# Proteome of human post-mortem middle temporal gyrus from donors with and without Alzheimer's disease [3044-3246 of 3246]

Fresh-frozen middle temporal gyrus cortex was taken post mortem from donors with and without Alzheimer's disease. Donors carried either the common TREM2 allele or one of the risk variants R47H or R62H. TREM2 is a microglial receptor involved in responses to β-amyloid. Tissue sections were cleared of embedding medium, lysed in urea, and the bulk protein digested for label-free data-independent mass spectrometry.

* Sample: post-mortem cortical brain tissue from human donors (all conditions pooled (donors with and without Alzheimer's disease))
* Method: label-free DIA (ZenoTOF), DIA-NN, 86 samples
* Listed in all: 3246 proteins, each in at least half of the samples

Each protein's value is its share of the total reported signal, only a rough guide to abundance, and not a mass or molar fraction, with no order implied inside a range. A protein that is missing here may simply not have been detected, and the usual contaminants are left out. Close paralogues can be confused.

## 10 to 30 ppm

| Gene | Name |
| --- | --- |
| ABRAXAS2 | BRISC complex subunit Abraxas 2 |
| ADH1B | All-trans-retinol dehydrogenase [NAD(+)] ADH1B |
| ARPC1B | Actin-related protein 2/3 complex subunit 1B |
| CARS2 | Probable cysteine--tRNA ligase, mitochondrial |
| CDC5L | Cell division cycle 5-like protein |
| EGLN1 | Egl nine homolog 1 |
| EMC1 | ER membrane protein complex subunit 1 |
| IGLON5 | IgLON family member 5 |
| MCRIP1 | Mapk-regulated corepressor-interacting protein 1 |
| MMAA | Methylmalonic aciduria type A protein, mitochondrial |
| MRPL48 | Large ribosomal subunit protein mL48 |
| NPY | Pro-neuropeptide Y |
| NT5C1A | Cytosolic 5'-nucleotidase 1A |
| OGFRL1 | Opioid growth factor receptor-like protein 1 |
| PISD | Phosphatidylserine decarboxylase proenzyme, mitochondrial |
| PLXNB2 | Plexin-B2 |
| PPFIA1 | Liprin-alpha-1 |
| PPP2R5C | Serine/threonine-protein phosphatase 2A 56 kDa regulatory subunit gamma isoform |
| PRDX4 | Peroxiredoxin-4 |
| PTPRF | Receptor-type tyrosine-protein phosphatase F |
| RANBP9 | Ran-binding protein 9 |
| RIMBP2 | RIMS-binding protein 2 |
| SLC14A1 | Urea transporter 1 |
| SLC25A1 | Tricarboxylate transport protein, mitochondrial |
| SPAG9 | C-Jun-amino-terminal kinase-interacting protein 4 |
| SPHK2 | Sphingosine kinase 2 |
| TMEM65 | Transmembrane protein 65 |
| UTRN | Utrophin |

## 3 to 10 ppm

| Gene name | Name |
| --- | --- |
| ABCF3 | ATP-binding cassette sub-family F member 3 |
| ABHD16A | Phosphatidylserine lipase ABHD16A |
| ACSL1 | Long-chain-fatty-acid--CoA ligase 1 |
| ADGRG1 | Adhesion G-protein coupled receptor G1 |
| ADK | Adenosine kinase |
| AGPAT5 | 1-acyl-sn-glycerol-3-phosphate acyltransferase epsilon |
| AKR1C2 | Aldo-keto reductase family 1 member C2 |
| ALS2 | Alsin |
| ANKRD13D | Ankyrin repeat domain-containing protein 13D |
| APOB | Apolipoprotein B-100 |
| ARFGEF3 | Brefeldin A-inhibited guanine nucleotide-exchange protein 3 |
| ASPH | Aspartyl/asparaginyl beta-hydroxylase |
| ATG2B | Autophagy-related protein 2 homolog B |
| ATL3 | Atlastin-3 |
| BCS1L | Mitochondrial chaperone BCS1 |
| BPGM | Bisphosphoglycerate mutase |
| BSDC1 | BSD domain-containing protein 1 |
| BZW2 | eIF5-mimic protein 1 |
| CACNA2D3 | Voltage-dependent calcium channel subunit alpha-2/delta-3 |
| CARMIL1 | F-actin-uncapping protein LRRC16A |
| CBX5 | Chromobox protein homolog 5 |
| CCDC43 | Coiled-coil domain-containing protein 43 |
| CCDC91 | Coiled-coil domain-containing protein 91 |
| CDC42BPA | Serine/threonine-protein kinase MRCK alpha |
| CDKL5 | Cyclin-dependent kinase-like 5 |
| CDV3 | Protein CDV3 homolog |
| CHD4 | Chromodomain-helicase-DNA-binding protein 4 |
| CHGB | Secretogranin-1 |
| CIAO3 | Cytosolic iron-sulfur assembly component 3 |
| CKAP4 | Cytoskeleton-associated protein 4 |
| CLUH | Clustered mitochondria protein homolog |
| COA7 | Cytochrome c oxidase assembly factor 7 |
| COL6A1 | Collagen alpha-1(VI) chain |
| COMMD5 | COMM domain-containing protein 5 |
| COX20 | Cytochrome c oxidase assembly protein COX20, mitochondrial |
| CSRP2 | Cysteine and glycine-rich protein 2 |
| CTBP2 | C-terminal-binding protein 2 |
| DCPS | m7GpppX diphosphatase |
| DCX | Neuronal migration protein doublecortin |
| DDRGK1 | DDRGK domain-containing protein 1 |
| DGKA | Diacylglycerol kinase alpha |
| DHRS11 | Dehydrogenase/reductase SDR family member 11 |
| DNAJA4 | DnaJ homolog subfamily A member 4 |
| DNAJC12 | DnaJ homolog subfamily C member 12 |
| DTD1 | D-aminoacyl-tRNA deacylase 1 |
| ECPAS | Proteasome adapter and scaffold protein ECM29 |
| EIF2A | Eukaryotic translation initiation factor 2A |
| EIF2B2 | Translation initiation factor eIF2B subunit beta |
| EIF2B4 | Translation initiation factor eIF2B subunit delta |
| EIF2B5 | Translation initiation factor eIF2B subunit epsilon |
| ELP1 | Elongator complex protein 1 |
| ELP3 | Elongator complex protein 3 |
| EVI5L | EVI5-like protein |
| FEZ1 | Fasciculation and elongation protein zeta-1 |
| GFPT1 | Glutamine--fructose-6-phosphate aminotransferase [isomerizing] 1 |
| GGPS1 | Geranylgeranyl pyrophosphate synthase |
| GK | Glycerol kinase |
| GPR37L1 | G-protein coupled receptor 37-like 1 |
| GRM5 | Metabotropic glutamate receptor 5 |
| GSS | Glutathione synthetase |
| HACE1 | E3 ubiquitin-protein ligase HACE1 |
| HECTD3 | E3 ubiquitin-protein ligase HECTD3 |
| HS1BP3 | HCLS1-binding protein 3 |
| IGHV3-74 | Immunoglobulin heavy variable 3-74 |
| IK | Protein Red |
| ISYNA1 | Inositol-3-phosphate synthase 1 |
| ITCH | E3 ubiquitin-protein ligase Itchy homolog |
| ITGA7 | Integrin alpha-7 |
| ITGB4 | Integrin beta-4 |
| JPT1 | Jupiter microtubule associated homolog 1 |
| KANK2 | KN motif and ankyrin repeat domain-containing protein 2 |
| KCMF1 | E3 ubiquitin-protein ligase KCMF1 |
| LAMA4 | Laminin subunit alpha-4 |
| LAMA5 | Laminin subunit alpha-5 |
| LARP6 | La-related protein 6 |
| LRRC20 | Leucine-rich repeat-containing protein 20 |
| LSM6 | U6 snRNA-associated Sm-like protein LSm6 |
| LUC7L2 | Putative RNA-binding protein Luc7-like 2 |
| MAEA | E3 ubiquitin-protein transferase MAEA |
| MAGED2 | Melanoma-associated antigen D2 |
| MAGI1 | Membrane-associated guanylate kinase, WW and PDZ domain-containing protein 1 |
| MAN2C1 | Alpha-mannosidase 2C1 |
| MARK4 | MAP/microtubule affinity-regulating kinase 4 |
| MAST1 | Microtubule-associated serine/threonine-protein kinase 1 |
| MDK | Midkine |
| MINDY1 | Ubiquitin carboxyl-terminal hydrolase MINDY-1 |
| MIX23 | Protein MIX23 |
| MMS19 | MMS19 nucleotide excision repair protein homolog |
| MRPL17 | Large ribosomal subunit protein bL17m |
| MRPL21 | Large ribosomal subunit protein bL21m |
| MRPL43 | Large ribosomal subunit protein mL43 |
| MRPL47 | Large ribosomal subunit protein uL29m |
| MRPL9 | Large ribosomal subunit protein bL9m |
| MRPS18B | Small ribosomal subunit protein mS40 |
| MRPS27 | Small ribosomal subunit protein mS27 |
| MRPS35 | Small ribosomal subunit protein mS35 |
| MTX1 | Metaxin-1 |
| MYO1B | Unconventional myosin-Ib |
| NRXN2 | Neurexin-2 |
| NUDCD1 | NudC domain-containing protein 1 |
| NUDT16L1 | Tudor-interacting repair regulator protein |
| NUDT19 | Acyl-coenzyme A diphosphatase NUDT19 |
| OSBPL10 | Oxysterol-binding protein-related protein 10 |
| OSBPL8 | Oxysterol-binding protein-related protein 8 |
| OSCP1 | Protein OSCP1 |
| OXLD1 | Oxidoreductase-like domain-containing protein 1 |
| PALS1 | Protein PALS1 |
| PAM | Peptidyl-glycine alpha-amidating monooxygenase |
| PARS2 | Probable proline--tRNA ligase, mitochondrial |
| PCP4 | Calmodulin regulator protein PCP4 |
| PFAS | Phosphoribosylformylglycinamidine synthase |
| PITPNC1 | Cytoplasmic phosphatidylinositol transfer protein 1 |
| PITPNM1 | Membrane-associated phosphatidylinositol transfer protein 1 |
| PLIN4 | Perilipin-4 |
| PML | Protein PML |
| PPP1R3F | Protein phosphatase 1 regulatory subunit 3F |
| PREX1 | Phosphatidylinositol 3,4,5-trisphosphate-dependent Rac exchanger 1 protein |
| PRKAB2 | 5'-AMP-activated protein kinase subunit beta-2 |
| PRKAG2 | 5'-AMP-activated protein kinase subunit gamma-2 |
| PRMT8 | Protein arginine N-methyltransferase 8 |
| PRPF31 | U4/U6 small nuclear ribonucleoprotein Prp31 |
| PTPRS | Receptor-type tyrosine-protein phosphatase S |
| RAB31 | Ras-related protein Rab-31 |
| RAB33B | Ras-related protein Rab-33B |
| RALBP1 | RalA-binding protein 1 |
| RANBP6 | Ran-binding protein 6 |
| RBBP9 | Serine hydrolase RBBP9 |
| RBMXL1 | RNA binding motif protein, X-linked-like-1 |
| RCC1 | Regulator of chromosome condensation |
| REPS2 | RalBP1-associated Eps domain-containing protein 2 |
| RGS17 | Regulator of G-protein signaling 17 |
| RRBP1 | Ribosome-binding protein 1 |
| RRM2B | Ribonucleoside-diphosphate reductase subunit M2 B |
| RUSF1 | RUS family member 1 |
| RWDD1 | RWD domain-containing protein 1 |
| SCYL2 | SCY1-like protein 2 |
| SELENOH | Selenoprotein H |
| SERPINB1 | Leukocyte elastase inhibitor |
| SERPINI1 | Neuroserpin |
| SEZ6L | Seizure 6-like protein |
| SF1 | Splicing factor 1 |
| SF3A1 | Splicing factor 3A subunit 1 |
| SH2D5 | SH2 domain-containing protein 5 |
| SLC25A23 | Mitochondrial adenyl nucleotide antiporter SLC25A23 |
| SLC27A1 | Long-chain fatty acid transport protein 1 |
| SLC7A5 | Large neutral amino acids transporter small subunit 1 |
| SMARCC2 | SWI/SNF complex subunit SMARCC2 |
| SMYD5 | Protein-lysine N-trimethyltransferase SMYD5 |
| SNRPA | U1 small nuclear ribonucleoprotein A |
| SNRPC | U1 small nuclear ribonucleoprotein C |
| SON | Protein SON |
| SPG7 | Mitochondrial inner membrane m-AAA protease component paraplegin |
| STARD10 | START domain-containing protein 10 |
| SUGP2 | SURP and G-patch domain-containing protein 2 |
| TAOK2 | Serine/threonine-protein kinase TAO2 |
| TBL1XR1 | F-box-like/WD repeat-containing protein TBL1XR1 |
| TECPR1 | Tectonin beta-propeller repeat-containing protein 1 |
| THOC3 | THO complex subunit 3 |
| TIGAR | Fructose-2,6-bisphosphatase TIGAR |
| TMED9 | Transmembrane emp24 domain-containing protein 9 |
| TMEM33 | Transmembrane protein 33 |
| TP53BP1 | TP53-binding protein 1 |
| TRMT112 | Multifunctional methyltransferase subunit TRM112-like protein |
| UAP1 | UDP-N-acetylhexosamine pyrophosphorylase |
| UAP1L1 | UDP-N-acetylhexosamine pyrophosphorylase-like protein 1 |
| UBE3C | Ubiquitin-protein ligase E3C |
| USP47 | Ubiquitin carboxyl-terminal hydrolase 47 |
| VPS26C | Vacuolar protein sorting-associated protein 26C |
| VWA5A | von Willebrand factor A domain-containing protein 5A |
| WASHC3 | WASH complex subunit 3 |
| WDR91 | WD repeat-containing protein 91 |
| YES1 | Tyrosine-protein kinase Yes |

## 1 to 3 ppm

| Gene | Name |
| --- | --- |
| C19orf25 | UPF0449 protein C19orf25 |
| C2CD2 | C2 domain-containing protein 2 |
| OSBPL6 | Oxysterol-binding protein-related protein 6 |